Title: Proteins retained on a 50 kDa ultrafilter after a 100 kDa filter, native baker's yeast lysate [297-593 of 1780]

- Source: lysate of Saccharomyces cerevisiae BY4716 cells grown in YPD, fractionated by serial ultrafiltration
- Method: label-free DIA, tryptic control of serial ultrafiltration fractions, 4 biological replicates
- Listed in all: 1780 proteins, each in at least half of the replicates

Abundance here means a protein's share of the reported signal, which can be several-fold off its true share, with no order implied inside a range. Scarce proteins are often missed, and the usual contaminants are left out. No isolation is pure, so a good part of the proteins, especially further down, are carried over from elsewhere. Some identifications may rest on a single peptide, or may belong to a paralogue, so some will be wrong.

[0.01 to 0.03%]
AAT2 (Aspartate aminotransferase, cytoplasmic) [P23542]: known location: cytoplasm and peroxisome; ABP140 (tRNA(Thr) (cytosine(32)-N(3))-methyltransferase) [Q08641]: known location: cytoplasm and cytoskeleton; ADE16 (Bifunctional purine biosynthesis protein ADE16) [P54113]: known location: cytoplasm and cytosol; AIM29 (Altered inheritance rate of mitochondria protein 29) [P36154]: known location: cytoplasm; AIM3 (Altered inheritance of mitochondria protein 3) [P38266]: known location: membrane raft; AIM7 (Protein AIM7) [Q12156]: known location: cytoplasm and nucleus; ALF1 (Tubulin-specific chaperone B) [P53904]: known location: cytoplasm and cytoskeleton; ANB1 (Eukaryotic translation initiation factor 5A-2) [P19211]: known location: cytoplasm; APE2 (Aminopeptidase 2, mitochondrial) [P32454]: known location: periplasm and cytoplasm; ARC15 (Actin-related protein 2/3 complex subunit 5) [P40518]: known location: cytoplasm and cytoskeleton; ARI1 (NADPH-dependent aldehyde reductase ARI1) [P53111]: known location: cytoplasm and nucleus; ARO3 (Phospho-2-dehydro-3-deoxyheptonate aldolase, phenylalanine-inhibited) [P14843]; ARO8 (Aromatic/aminoadipate aminotransferase 1) [P53090]: known location: cytoplasm; ASN1 (Asparagine synthetase [glutamine-hydrolyzing] 1) [P49089]; ASN2 (Asparagine synthetase [glutamine-hydrolyzing] 2) [P49090]; ATP2 (ATP synthase subunit beta, mitochondrial) [P00830]: known location: mitochondrion.
ATX1 (Copper chaperone ATX1) [P38636]: known location: cytoplasm; BNI5 (Bud neck protein 5) [P53890]: known location: cytoplasm and bud neck; BUG1 (Binder of USO1 and GRH1 protein 1) [Q12191]: known location: cytoplasm and Golgi; BUR6 (Negative cofactor 2 complex subunit alpha) [P40096]: known location: nucleus; BZZ1 (Protein BZZ1) [P38822]: known location: cytoplasm and cytoskeleton; CAJ1 (Protein CAJ1) [P39101]; CAP2 (F-actin-capping protein subunit beta) [P13517]: known location: cytoplasm and cytoskeleton; CAR2 (Ornithine aminotransferase) [P07991]: known location: cytoplasm; CBF1 (Centromere-binding protein 1) [P17106]: known location: nucleus and mitochondrion; CCT2 (T-complex protein 1 subunit beta) [P39076]: known location: cytoplasm; CCT3 (T-complex protein 1 subunit gamma) [P39077]: known location: cytoplasm; CIR1 (Probable electron transfer flavoprotein subunit beta) [P42940]: known location: mitochondrion; CKS1 (Cyclin-dependent kinases regulatory subunit) [P20486]; CNA1 (Serine/threonine-protein phosphatase 2B catalytic subunit A1) [P23287]; CNS1 (Hsp70/Hsp90 co-chaperone CNS1) [P33313]: known location: cytoplasm; COP1 (Coatomer subunit alpha) [P53622]: known location: cytoplasm and Golgi.
CPP1 (Lipid-anchored plasma membrane protein CPP1) [P38216]: known location: cell membrane; CRM1 (Exportin-1) [P30822]: known location: nucleus and cytoplasm; CWP1 (Cell wall protein CWP1) [P28319]: known location: secreted and cell wall; CYC8 (General transcriptional corepressor CYC8) [P14922]: known location: nucleus; CYS4 (Cystathionine beta-synthase) [P32582]; DAD3 (DASH complex subunit DAD3) [P69850]: known location: nucleus and cytoplasm; DBP5 (ATP-dependent RNA helicase DBP5) [P20449]: known location: cytoplasm and nucleus; DDP1 (Diphosphoinositol polyphosphate phosphohydrolase DDP1) [Q99321]: known location: cytoplasm and nucleus; DDR48 (Stress protein DDR48) [P18899]; DED81 (Asparagine--tRNA ligase, cytoplasmic) [P38707]: known location: cytoplasm and cytosol; DIG1 (Down-regulator of invasive growth 1) [Q03063]: known location: nucleus; DOS2 (Protein DOS2) [P54858]; DPH5 (Diphthine methyl ester synthase) [P32469]: known location: cytoplasm; DRE2 (Fe-S cluster assembly protein DRE2) [P36152]: known location: cytoplasm and mitochondrion; DUR1,2 (Urea amidolyase) [P32528]; DYN2 (Dynein light chain 1, cytoplasmic) [Q02647]: known location: cytoplasm and cytoskeleton.
EAP1 (Protein EAP1) [P36041]: known location: cytoplasm; ENT1 (Epsin-1) [Q12518]: known location: cytoplasm and membrane; ENT2 (Epsin-2) [Q05785]: known location: cytoplasm and membrane; ERG13 (Hydroxymethylglutaryl-CoA synthase) [P54839]; FAS2 (Fatty acid synthase subunit alpha) [P19097]; FIP1 (Pre-mRNA polyadenylation factor FIP1) [P45976]: known location: nucleus; FRS2 (Phenylalanine--tRNA ligase alpha subunit) [P15625]: known location: cytoplasm; FUR1 (Uracil phosphoribosyltransferase) [P18562]; FYV8 (Protein FYV8) [P46949]; GAS3 (Probable 1,3-beta-glucanosyltransferase GAS3) [Q03655]: known location: secreted and cell wall; GAS5 (1,3-beta-glucanosyltransferase GAS5) [Q08193]: known location: secreted and cell wall; GCN20 (Protein GCN20) [P43535]; GCS1 (ADP-ribosylation factor GTPase-activating protein GCS1) [P35197]: known location: cytoplasm and mitochondrion; GIM3 (Prefoldin subunit 4) [P53900]; GIM5 (Prefoldin subunit 5) [Q04493]; GLK1 (Glucokinase-1) [P17709].
GLO1 (Glyoxalase I) [P50107]; GND1 (6-phosphogluconate dehydrogenase, decarboxylating 1) [P38720]: known location: cytoplasm; GON7 (EKC/KEOPS complex subunit GON7) [P46984]: known location: nucleus and chromosome; GOR1 (Glyoxylate reductase 1) [P53839]: known location: cytoplasm and nucleus; GPP2 (Glycerol-1-phosphate phosphohydrolase 2) [P40106]: known location: cytoplasm and nucleus; GPX2 (Glutathione peroxidase-like peroxiredoxin 2) [P38143]: known location: cytoplasm and nucleus; GRH1 (GRASP65 homolog protein 1) [Q04410]: known location: cytoplasm and Golgi; GRS1 (Glycine--tRNA ligase 1, mitochondrial) [P38088]: known location: cytoplasm and mitochondrion; GRX3 (Monothiol glutaredoxin-3) [Q03835]; GSH2 (Glutathione synthetase GSH2) [Q08220]; GSP1 (GTP-binding nuclear protein GSP1/CNR1) [P32835]: known location: nucleus; GUA1 (GMP synthase [glutamine-hydrolyzing]) [P38625]: known location: cytoplasm and cytosol; GYP5 (GTPase-activating protein GYP5) [Q12344]: known location: cytoplasm and bud; HBN1 (Putative nitroreductase HBN1) [Q96VH4]: known location: cytoplasm and nucleus; HEM12 (Uroporphyrinogen decarboxylase) [P32347]: known location: nucleus and cytoplasm; HEM13 (Oxygen-dependent coproporphyrinogen-III oxidase) [P11353]: known location: cytoplasm.
HIF1 (HAT1-interacting factor 1) [Q12373]: known location: nucleus; HIS4 (Histidine biosynthesis trifunctional protein) [P00815]; HIS7 (Imidazole glycerol phosphate synthase hisHF) [P33734]; HMO1 (High mobility group protein 1) [Q03973]: known location: nucleus and nucleolus; HOM2 (Aspartate-semialdehyde dehydrogenase) [P13663]: known location: cytoplasm and cytosol; HRP1 (Nuclear polyadenylated RNA-binding protein 4) [Q99383]: known location: cytoplasm and nucleus; HSP104 (Heat shock protein 104) [P31539]: known location: cytoplasm and nucleus; HSP150 (Cell wall mannoprotein HSP150) [P32478]: known location: secreted and cell wall; HTA1 (Histone H2A.1) [P04911]: known location: nucleus and chromosome; HUB1 (Ubiquitin-like modifier HUB1) [Q6Q546]; IDH2 (Isocitrate dehydrogenase [NAD] subunit 2, mitochondrial) [P28241]: known location: mitochondrion; IDI1 (Isopentenyl-diphosphate delta-isomerase) [P15496]: known location: cytoplasm; IGO1 (mRNA stability protein IGO1) [P53897]; IGO2 (mRNA stability protein IGO2) [Q9P305]: known location: cytoplasm and nucleus; IMH1 (Golgin IMH1) [Q06704]: known location: cytoplasm and Golgi; INP53 (Polyphosphatidylinositol phosphatase INP53) [Q12271]: known location: cytoplasm.
IST2 (Increased sodium tolerance protein 2) [P38250]: known location: cell membrane; ISU1 (Iron sulfur cluster assembly protein 1, mitochondrial) [Q03020]: known location: mitochondrion; KES1 (Oxysterol-binding protein homolog 4) [P35844]: known location: cytoplasm and Golgi; KRI1 (Protein KRI1) [P42846]: known location: nucleus and nucleolus; LAP2 (Leucine aminopeptidase 2) [Q10740]: known location: cytoplasm and nucleus; LAS17 (Proline-rich protein LAS17) [Q12446]; LAT1 (Dihydrolipoyllysine-residue acetyltransferase component of pyruvate dehydrogenase complex, mitochondrial) [P12695]: known location: mitochondrion; LEO1 (RNA polymerase-associated protein LEO1) [P38439]: known location: nucleus and nucleoplasm; LSM5 (LSM complex subunit LSM5) [P40089]: known location: nucleus and nucleolus; LSP1 (Sphingolipid long chain base-responsive protein LSP1) [Q12230]: known location: cytoplasm and cell cortex; LTV1 (Protein LTV1) [P34078]: known location: nucleus and cytoplasm; MAM3 (Protein MAM3) [Q12296]: known location: vacuole; MAP1 (Methionine aminopeptidase 1) [Q01662]: known location: cytoplasm; MET22 (3'(2'),5'-bisphosphate nucleotidase) [P32179]: known location: cytoplasm and nucleus; MIA40 (Mitochondrial intermembrane space import and assembly protein 40) [P36046]: known location: mitochondrion; MLF3 (Protein MLF3) [P32047]: known location: cytoplasm.
MLP1 (Protein MLP1) [Q02455]: known location: nucleus and nuclear pore complex; MRN1 (RNA-binding protein MRN1) [Q08925]: known location: cytoplasm; MVD1 (Diphosphomevalonate decarboxylase) [P32377]; MXR2 (Peptide methionine sulfoxide reductase 2) [P25566]; MYO3 (Myosin-3) [P36006]: known location: cytoplasm and cytoskeleton; NAB2 (Nuclear polyadenylated RNA-binding protein NAB2) [P32505]: known location: nucleus and cytoplasm; NAS6 (Probable 26S proteasome regulatory subunit p28) [P50086]; NBA1 (Protein NBA1) [Q08229]: known location: bud neck and cytoplasm; NCB2 (Negative cofactor 2 complex subunit beta) [Q92317]: known location: nucleus; NFU1 (NifU-like protein, mitochondrial) [P32860]: known location: mitochondrion; NHP2 (H/ACA ribonucleoprotein complex subunit NHP2) [P32495]: known location: nucleus and nucleolus; NIT3 (Omega-amidase NIT3) [P49954]; NOP10 (H/ACA ribonucleoprotein complex subunit NOP10) [Q6Q547]: known location: nucleus and nucleolus; NOP13 (Nucleolar protein 13) [P53883]: known location: nucleus and nucleolus; NOP58 (Nucleolar protein 58) [Q12499]: known location: nucleus and nucleolus; NOP6 (Nucleolar protein 6) [Q07623]: known location: nucleus and nucleolus.
NOT3 (General negative regulator of transcription subunit 3) [P06102]: known location: cytoplasm and nucleus; NPL3 (Serine/arginine (SR)-type shuttling mRNA binding protein NPL3) [Q01560]: known location: cytoplasm and nucleus; NPT1 (Nicotinate phosphoribosyltransferase) [P39683]: known location: cytoplasm and nucleus; NSR1 (Nuclear localization sequence-binding protein) [P27476]: known location: nucleus and nucleolus; NUM1 (Nuclear migration protein NUM1) [Q00402]: known location: bud tip; NUP1 (Nucleoporin NUP1) [P20676]: known location: nucleus and nuclear pore complex; NUP159 (Nucleoporin NUP159) [P40477]: known location: nucleus and nuclear pore complex; NUP60 (Nucleoporin NUP60) [P39705]: known location: nucleus and nuclear pore complex; OLA1 (Obg-like ATPase 1) [P38219]: known location: cytoplasm; PAI3 (Protease A inhibitor 3) [P01094]; PAN5 (2-dehydropantoate 2-reductase) [P38787]; PAT1 (Deadenylation-dependent mRNA-decapping factor PAT1) [P25644]: known location: cytoplasm and nucleus; PBP1 (PAB1-binding protein 1) [P53297]: known location: cytoplasm and nucleus; PBP4 (Protein PBP4) [Q07362]: known location: cytoplasm and nucleus; PEP4 (Saccharopepsin) [P07267]: known location: vacuole; PFD1 (Prefoldin subunit 1) [P46988]: known location: cytoplasm.
PHO4 (Phosphate system positive regulatory protein PHO4) [P07270]: known location: cytoplasm and nucleus; PIB2 (Glutamine sensor PIB2) [P53191]: known location: vacuole; PIN4 (RNA-binding protein PIN4) [P34217]: known location: cytoplasm; PLB1 (Lysophospholipase 1) [P39105]: known location: cell membrane; PNC1 (Nicotinamidase) [P53184]: known location: cytoplasm and nucleus; PPH21 (Serine/threonine-protein phosphatase PP2A-1 catalytic subunit) [P23594]; PRO3 (Pyrroline-5-carboxylate reductase) [P32263]; PRP40 (Pre-mRNA-processing protein PRP40) [P33203]: known location: nucleus; PRY1 (Protein PRY1) [P47032]: known location: secreted; PRY3 (Cell wall protein PRY3) [P47033]: known location: secreted and cell wall; PST1 (Cell wall mannoprotein PST1) [Q12355]: known location: cell membrane and secreted; PTC2 (Protein phosphatase 2C homolog 2) [P39966]: known location: nucleus and cytoplasm; PTK2 (Serine/threonine-protein kinase PTK2/STK2) [P47116]: known location: nucleus and cytoplasm; PUB1 (Nuclear and cytoplasmic polyadenylated RNA-binding protein PUB1) [P32588]: known location: cytoplasm and nucleus; PYP1 (Polyol phosphate phosphatase PYP1) [P53981]: known location: cytoplasm and nucleus; RAD6 (Ubiquitin-conjugating enzyme E2 2) [P06104]: known location: cytoplasm and nucleus.
RAP1 (DNA-binding protein RAP1) [P11938]: known location: nucleus and chromosome; RDI1 (Rho GDP-dissociation inhibitor) [Q12434]: known location: cytoplasm; REB1 (DNA-binding protein REB1) [P21538]: known location: nucleus; REE1 (Regulation of enolase protein 1) [P40893]: known location: cytoplasm; REG1 (Resistance to glucose repression protein 1) [Q00816]: known location: nucleus; RET2 (Coatomer subunit delta) [P43621]: known location: cytoplasm and Golgi; RFA2 (Replication factor A protein 2) [P26754]: known location: nucleus; RIX7 (Ribosome biogenesis ATPase RIX7) [Q07844]: known location: nucleus and nucleolus; RNA1 (Ran GTPase-activating protein 1) [P11745]: known location: cytoplasm; ROT1 (Protein ROT1) [Q03691]: known location: endoplasmic reticulum; RPA12 (DNA-directed RNA polymerase I subunit RPA12) [P32529]: known location: nucleus and nucleolus; RPA135 (DNA-directed RNA polymerase I subunit RPA135) [P22138]: known location: nucleus and nucleolus; RPA14 (DNA-directed RNA polymerase I subunit RPA14) [P50106]: known location: nucleus and nucleolus; RPA34 (DNA-directed RNA polymerase I subunit RPA34) [P47006]: known location: nucleus and nucleolus; RPB4 (DNA-directed RNA polymerase II subunit RPB4) [P20433]: known location: nucleus and cytoplasm; RPC10 (DNA-directed RNA polymerases I, II, and III subunit RPABC4) [P40422]: known location: nucleus and nucleolus.
RPC19 (DNA-directed RNA polymerases I and III subunit RPAC2) [P28000]: known location: nucleus and nucleolus; RPC37 (DNA-directed RNA polymerase III subunit RPC5) [P36121]: known location: nucleus; RPE1 (Ribulose-phosphate 3-epimerase) [P46969]: known location: cytoplasm; RPL13B (Large ribosomal subunit protein eL13B) [P40212]: known location: cytoplasm; RPL26A (Large ribosomal subunit protein uL24A) [P05743]: known location: cytoplasm; RPL4B (Large ribosomal subunit protein uL4B) [P49626]: known location: cytoplasm and nucleus; RPL5 (Large ribosomal subunit protein uL18) [P26321]: known location: cytoplasm and nucleus; RPL7B (Large ribosomal subunit protein uL30B) [Q12213]: known location: cytoplasm; RPL8A (Large ribosomal subunit protein eL8A) [P17076]: known location: cytoplasm; RPN10 (26S proteasome regulatory subunit RPN10) [P38886]; RPN13 (26S proteasome regulatory subunit RPN13) [O13563]: known location: cytoplasm and nucleus; RPN2 (26S proteasome regulatory subunit RPN2) [P32565]; RPP0 (Large ribosomal subunit protein uL10) [P05317]: known location: cytoplasm; RPP2B (Large ribosomal subunit protein P2B) [P02400]: known location: cytoplasm; RPS14A (Small ribosomal subunit protein uS11A) [P06367]: known location: cytoplasm and nucleus; RPS14B (Small ribosomal subunit protein uS11B) [P39516]: known location: cytoplasm and nucleus.
RPS1A (Small ribosomal subunit protein eS1A) [P33442]: known location: cytoplasm; RPS21A (Small ribosomal subunit protein eS21A) [P0C0V8]: known location: cytoplasm; RPS24A/RPS24B (Small ribosomal subunit protein eS24A) [P0CX31]: known location: cytoplasm; RPS3 (Small ribosomal subunit protein uS3) [P05750]: known location: cytoplasm; RPS7B (Small ribosomal subunit protein eS7B) [P48164]: known location: cytoplasm and nucleus; RPT1 (26S proteasome regulatory subunit 7 homolog) [P33299]: known location: cytoplasm and nucleus; RRP5 (rRNA biogenesis protein RRP5) [Q05022]: known location: nucleus and nucleolus; RSA3 (Ribosome assembly protein 3) [Q05942]: known location: nucleus and nucleolus; RSA4 (Ribosome assembly protein 4) [P25382]: known location: nucleus and nucleolus; RSC2 (Chromatin structure-remodeling complex subunit RSC2) [Q06488]: known location: nucleus; RSM19 (Small ribosomal subunit protein uS19m) [P53733]: known location: mitochondrion; RTN2 (Reticulon-like protein 2) [Q12443]: known location: endoplasmic reticulum; SAC6 (Fimbrin) [P32599]; SAH1 (Adenosylhomocysteinase) [P39954]; SAM1 (S-adenosylmethionine synthase 1) [P10659]; SCS2 (Vesicle-associated membrane protein-associated protein SCS2) [P40075]: known location: endoplasmic reticulum and nucleus.
SCW10 (Probable family 17 glucosidase SCW10) [Q04951]: known location: secreted and cell wall; SEC16 (COPII coat assembly protein SEC16) [P48415]: known location: endoplasmic reticulum; SEC17 (Alpha-soluble NSF attachment protein) [P32602]: known location: membrane; SEC23 (Protein transport protein SEC23) [P15303]: known location: cytoplasmic vesicle and copii-coated vesicle membrane; SER1 (Phosphoserine aminotransferase) [P33330]; SES1 (Serine--tRNA ligase, cytoplasmic) [P07284]: known location: cytoplasm and cytosol; SGM1 (Protein SGM1) [P47166]: known location: Golgi; SHB17 (Sedoheptulose 1,7-bisphosphatase) [P36136]: known location: cytoplasm and nucleus; SHE3 (SWI5-dependent HO expression protein 3) [P38272]: known location: endoplasmic reticulum; SHS1 (Seventh homolog of septin 1) [Q07657]: known location: membrane and bud neck; SLA1 (Actin cytoskeleton-regulatory complex protein SLA1) [P32790]: known location: nucleus and cell membrane; SLK19 (Kinetochore protein SLK19) [Q08581]: known location: chromosome and centromere; SNC1 (Synaptobrevin homolog 1) [P31109]: known location: endomembrane system; SOL2 (6-phosphogluconolactonase-like protein 2) [P37262]: known location: cytoplasm; SPC110 (Spindle pole body component 110) [P32380]: known location: nucleus and cytoplasm; SRO9 (RNA-binding protein SRO9) [P25567]: known location: cytoplasm.
SSA4 (Heat shock protein SSA4) [P22202]: known location: cytoplasm; SSP120 (Protein SSP120) [P39931]; STE20 (Serine/threonine-protein kinase STE20) [Q03497]: known location: cytoplasm and nucleus; STU2 (Protein STU2) [P46675]: known location: cytoplasm and cytoskeleton; SUB1 (RNA polymerase II transcriptional coactivator SUB1) [P54000]: known location: nucleus; SUP35 (Eukaryotic peptide chain release factor GTP-binding subunit) [P05453]: known location: cytoplasm; SWA2 (Auxilin-like clathrin uncoating factor SWA2) [Q06677]: known location: cytoplasm and endoplasmic reticulum; SYP1 (Suppressor of yeast profilin deletion) [P25623]: known location: bud neck; TCD2 (tRNA threonylcarbamoyladenosine dehydratase 2) [P36101]: known location: mitochondrion; TDH2 (Glyceraldehyde-3-phosphate dehydrogenase 2) [P00358]: known location: cytoplasm; TEF4 (Elongation factor 1-gamma 2) [P36008]: known location: cytoplasm; TFG1 (Transcription initiation factor IIF subunit alpha) [P41895]: known location: nucleus; THR1 (Homoserine kinase) [P17423]; TIF4632 (Eukaryotic initiation factor 4F subunit p130) [P39936]: known location: cytoplasm; TIM10 (Mitochondrial import inner membrane translocase subunit TIM10) [P87108]: known location: mitochondrion; TIM8 (Mitochondrial import inner membrane translocase subunit TIM8) [P57744]: known location: mitochondrion.
TKL1 (Transketolase 1) [P23254]; TMA7 (Translation machinery-associated protein 7) [Q3E764]: known location: cytoplasm and nucleus; TOA2 (Transcription initiation factor IIA subunit 2) [P32774]: known location: cytoplasm and nucleus; TOM22 (Mitochondrial import receptor subunit TOM22) [P49334]: known location: mitochondrion; TOM70 (Mitochondrial import receptor subunit TOM70) [P07213]: known location: mitochondrion; TPS3 (Trehalose synthase complex regulatory subunit TPS3) [P38426]: known location: cytoplasm; TRP1 (N-(5'-phosphoribosyl)anthranilate isomerase) [P00912]; TRX3 (Thioredoxin-3, mitochondrial) [P25372]: known location: mitochondrion; TUM1 (Thiosulfate sulfurtransferase TUM1) [Q08686]: known location: mitochondrion and cytoplasm; TYS1 (Tyrosine--tRNA ligase, cytoplasmic) [P36421]: known location: cytoplasm and nucleus; UBC9 (SUMO-conjugating enzyme UBC9) [P50623]: known location: nucleus; UBP6 (Ubiquitin carboxyl-terminal hydrolase 6) [P43593]; UGA1 (4-aminobutyrate aminotransferase) [P17649]: known location: cytoplasm; UGA3 (Transcriptional activator protein UGA3) [P26370]: known location: nucleus; UGP1 (UTP--glucose-1-phosphate uridylyltransferase) [P32861]; URA3 (Orotidine 5'-phosphate decarboxylase) [P03962].
URA6 (Uridylate kinase) [P15700]: known location: cytoplasm and nucleus; VAS1 (Valine--tRNA ligase, mitochondrial) [P07806]: known location: cytoplasm and mitochondrion; VHS2 (Protein VHS2) [P40463]: known location: cytoplasm; VMA7 (V-type proton ATPase subunit F) [P39111]: known location: vacuole; VMA8 (V-type proton ATPase subunit D) [P32610]: known location: vacuole; VPS27 (Vacuolar protein sorting-associated protein 27) [P40343]: known location: endosome membrane; VPS72 (Vacuolar protein sorting-associated protein 72) [Q03388]: known location: nucleus; XKS1 (Xylulose kinase) [P42826]: known location: cytoplasm; XRN1 (5'-3' exoribonuclease 1) [P22147]: known location: cytoplasm and perinuclear region; YAP1 (AP-1-like transcription factor YAP1) [P19880]: known location: nucleus and cytoplasm; YBR085C-A (Uncharacterized protein YBR085C-A) [O43137]: known location: cytoplasm and nucleus; YBR197C (Uncharacterized protein YBR197C) [P38306]; YDL012C (Lipid-anchored protein YDL012C) [Q12489]: known location: cell membrane; YDL086W (Putative carboxymethylenebutenolidase) [Q07505]; YFR016C (Uncharacterized protein YFR016C) [P43597]; YGR017W (Uncharacterized protein YGR017W) [P53210].
YGR201C (Putative elongation factor 1 gamma homolog) [P42936]; YHB1 (Flavohemoprotein) [P39676]: known location: cytoplasm; YKL033W-A (Probable pseudouridine-5'-phosphatase YKL033W-A) [Q86ZR7]; YLR361C-A (Uncharacterized protein YLR361C-A) [Q3E795]; YMR226C (NADP-dependent 3-hydroxy acid dehydrogenase) [Q05016]: known location: cytoplasm and nucleus; YMR295C (Uncharacterized protein YMR295C) [Q03559]; YNL134C (Uncharacterized protein YNL134C) [P53912]; YNL208W (Uncharacterized protein YNL208W) [P40159]: known location: mitochondrion; YNR034W-A (Uncharacterized protein YNR034W-A) [Q3E841]: known location: cytoplasm; YPR172W (Pyridoxamine 5'-phosphate oxidase homolog) [Q06608]: known location: cytoplasm and nucleus; YPT31 (GTP-binding protein YPT31/YPT8) [P38555]: known location: Golgi; YPT7 (Ypt/Rab-type GTPase YPT7) [P32939]: known location: late endosome and vacuole; ZPR1 (Zinc finger chaperone ZPR1) [P53303]: known location: cytoplasm and nucleus; ZTA1 (Probable quinone oxidoreductase) [P38230]; ZWF1 (Glucose-6-phosphate 1-dehydrogenase) [P11412].

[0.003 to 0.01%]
BRE5 (UBP3-associated protein BRE5) [P53741]; CAF20 (Cap-associated protein CAF20) [P12962]: known location: cytoplasm; END3 (Actin cytoskeleton-regulatory complex protein END3) [P39013]: known location: cell membrane and endosome membrane; OXP1 (5-oxoprolinase) [P28273]: known location: cytoplasm; PEX19 (Peroxisomal membrane protein import receptor PEX19) [Q07418]: known location: cytoplasm and peroxisome; POP2 (Poly(A) ribonuclease POP2) [P39008]: known location: cytoplasm and nucleus; RKI1 (Ribose-5-phosphate isomerase) [Q12189]; RPN6 (26S proteasome regulatory subunit RPN6) [Q12377]; SLU7 (Pre-mRNA-splicing factor SLU7) [Q02775]: known location: nucleus; SPN1 (Transcription factor SPN1) [Q06505]: known location: nucleus.